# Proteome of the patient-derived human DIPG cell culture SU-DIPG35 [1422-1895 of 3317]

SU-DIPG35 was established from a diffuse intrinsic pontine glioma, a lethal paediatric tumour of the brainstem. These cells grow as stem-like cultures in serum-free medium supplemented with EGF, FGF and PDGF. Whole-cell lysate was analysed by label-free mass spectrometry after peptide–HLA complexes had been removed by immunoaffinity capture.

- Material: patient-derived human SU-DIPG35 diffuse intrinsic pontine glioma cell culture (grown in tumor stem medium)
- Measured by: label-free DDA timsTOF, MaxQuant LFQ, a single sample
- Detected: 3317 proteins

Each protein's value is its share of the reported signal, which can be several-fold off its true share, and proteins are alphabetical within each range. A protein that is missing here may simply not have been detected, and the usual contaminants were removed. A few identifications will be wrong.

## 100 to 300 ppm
- AARS1
- ABI2
- ACP2
- ACSS3
- ADD1
- AHCYL1
- ARF4
- ATP5F1D
- ATP6V1E1
- ATXN2L
- BAG2
- BAZ1B
- BCAP31
- BCAT2
- CALCRL
- CDH2
- CHERP
- CNP
- COL6A1
- COPE
- DAD1
- DDX23
- DSTN
- DYNC1LI1
- EMC1
- ENSA
- GNAI3
- GNPDA1
- GTPBP4
- H6PD
- HM13
- HMGN5
- HUWE1
- IVD
- KRAS
- LIMA1
- LSM6
- MAB21L2
- MAT2B
- MIEF1
- MLEC
- MRPS18A
- MRPS31
- MTCH1
- NANS
- NAPA
- NDRG1
- NDUFA11
- NDUFA2
- NELFB
- NIFK
- NIT1
- NME4
- NUP155
- NUP205
- NUP98
- P4HA1
- PANK4
- PDCD6IP
- PMVK
- PNKP
- PPP5C
- PRKAR1A
- PSMB8
- QDPR
- RCN2
- RER1
- RNPEP
- RPA2
- RPRD2
- RTN1
- SIAE
- SLC12A9
- SMC1A
- STAU2
- STRN
- TCERG1
- TMED1
- TMEM245
- TOR1A
- TSR1
- TUBB6
- TXNL1
- UBTF
- UGDH
- WDR77
- YWHAG
- ZC3H15

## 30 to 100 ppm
- AARS2
- AASDHPPT
- ABCF2
- ABHD6
- ABI1
- ACOX3
- ACP1
- ACSS1
- ADK
- ADNP
- AGK
- AGPAT3
- AGPS
- AIMP1
- ALDH16A1
- ALG12
- ANXA1
- ANXA4
- AP1B1
- AP1G1
- AP2S1
- AP3B2
- AP3D1
- APEH
- APOBEC3C
- APOO
- ARHGAP1
- ARHGEF7
- ARL1
- ARL3
- ARMC1
- ARPC5L
- ARSB
- ATAT1
- ATG3
- ATM
- ATP6AP2
- BABAM2
- BAG6
- BAX
- BCAS2
- BLVRB
- BPNT1
- BUD31
- CAP2
- CARM1
- CCAR1
- CDK1
- CDK11A
- CDK5RAP3
- CDK6
- CELF2
- CEP170
- CETN2
- CHAMP1
- CHCHD1
- CHORDC1
- CISD1
- CNPY2
- CNTNAP1
- COA3
- COA6
- COASY
- COMMD8
- COPG2
- COQ6
- CORO2B
- CPSF3
- CPSF7
- CPT2
- CRTAP
- CSDE1
- CSK
- CSNK2A2
- CSTF3
- CTPS1
- CTPS2
- CTR9
- CTSA
- CUL3
- CUTA
- DBNL
- DDAH2
- DDRGK1
- DDX47
- DDX50
- DNAJB11
- DNAJC10
- DNM1L
- DNM2
- DPYSL5
- DUT
- DYNC1LI2
- DYNLL2
- EARS2
- EEF1E1
- EFHD2
- EGFR
- EHD1
- EIF1AX/EIF1AY
- EIF2B1
- EIF2B5
- EIF4B
- EIF4E2
- ELAVL4
- ELOB
- EMC10
- ENDOD1
- EPN1
- ERAP1
- ERO1A
- ETV6
- EXOC2
- EXOSC10
- FAH
- FAM120A
- FARP1
- FDXR
- FKBP8
- GAMT
- GATAD2B
- GCAT
- GCDH
- GIPC1
- GLIPR2
- GLRX3
- GLUL
- GMFB
- GNA13
- GORASP2
- GPX4
- GRPEL1
- GSTT1
- GTF2F1
- GTF3C1
- GTPBP1
- GYG1
- GYS1
- H1-3
- HARS1
- HGS
- HINT2
- HIRIP3
- HNRNPLL
- HPCAL1
- HPRT1
- HSD17B11
- HSDL1
- IDI1
- IGFBP5
- INPPL1
- ITPA
- KYAT3
- LARP1
- LARP7
- LARS2
- LASP1
- LEMD2
- LIG3
- LIPA
- LMF2
- LYPLA1
- LYPLA2
- LYPLAL1
- MAGED1
- MAGED2
- MAGT1
- MAPK8IP3
- MARCKS
- MCRIP1
- MDC1
- ME2
- MEIS1
- METAP1
- MICAL1
- MLLT11
- MRPL1
- MRPL16
- MRPL17
- MRPL23
- MRPL27
- MRPL3
- MRPL49
- MRPL50
- MRPL51
- MRPL58
- MRPL9
- MRPS16
- MRPS23
- MRPS5
- MSH6
- MTTP
- MYH14
- MYL6B
- MYO1B
- NAGLU
- NAMPT
- NCAM1
- NCAPH
- NCLN
- NDC1
- NDRG2
- NDUFAF2
- NDUFAF4
- NDUFB5
- NDUFC2/NDUFC2-KCTD14
- NEDD8
- NELFE
- NIF3L1
- NIPSNAP3A
- NIT2
- NMT1
- NOC2L
- NOL6
- NOP10
- NOVA1
- NPLOC4
- NPTN
- NQO1
- NSFL1C
- NT5C
- NUCB2
- NUCKS1
- NUP160
- NXF1
- OAS3
- PAFAH1B1
- PCK2
- PCNP
- PCYT1A
- PDE12
- PDLIM5
- PDS5A
- PDS5B
- PDXK
- PEF1
- PGM2
- PIGS
- PIP4K2A
- PLOD2
- PLPBP
- PLRG1
- PLXNB2
- PML
- PMPCB
- PNP
- POLDIP2
- POLR2B
- POLR2H
- PPIG
- PPIL1
- PPME1
- PPP1R10
- PRCC
- PRORP
- PRPF3
- PRPSAP1
- PRRC1
- PRRC2A
- PSMB9
- PTPA
- PTPN11
- PTTG1IP
- PWP2
- RAB31
- RAB35
- RAB8A
- RAC3
- RAD50
- RALA
- RANBP2
- RANGAP1
- RAVER1
- RBFOX2
- RBM10
- RBM12
- RDH14
- RECQL
- RFC5
- RFTN1
- RHEB
- RMDN1
- RMDN3
- RNF214
- RRAGC
- RRBP1
- RRM1
- RUFY3
- SAP18
- SAR1A
- SARS2
- SART1
- SART3
- SBDS
- SCAF8
- SCARB1
- SDCBP
- SDF2
- SEC23B
- SEC24A
- SEC24C
- SELENOI
- SEPHS1
- SERPINB6
- SERPINI1
- SF3B4
- SH3GL1
- SH3GLB1
- SKIC2
- SKIC3
- SLC25A22
- SLC25A24
- SLC7A1
- SLTM
- SMARCA1
- SMARCB1
- SMARCD1
- SMARCE1
- SMC2
- SMC3
- SMC4
- SMPD1
- SNAPIN
- SNX2
- SNX27
- SNX5
- SNX6
- SON
- SPART
- SPNS1
- SRPRB
- SRSF11
- SRSF6
- STAT3
- STX6
- SUCLA2
- SUGT1
- SYT11
- TAP1
- TAP2
- TARS2
- TBCE
- TCF25
- TFG
- THEM6
- TJP1
- TM9SF4
- TMBIM6
- TMEM109
- TMEM205
- TMSB4X
- TNKS1BP1
- TOMM22
- TOMM34
- TP53BP1
- TP53I3
- TPM2
- TPP2
- TRA2A
- TRMT10C
- TTC9C
- TTLL12
- TWF1
- TXNRD2
- U2SURP
- UBAC2
- UCHL5
- UFC1
- UGP2
- UMPS
- UPF1
- USO1
- USP10
- USP14
- USP39
- USP9X
- VAC14
- VAPB
- VPS45
- VPS4A
- WARS1
- WDR82
- WTAP
- YLPM1
- ZNF326
- ZYX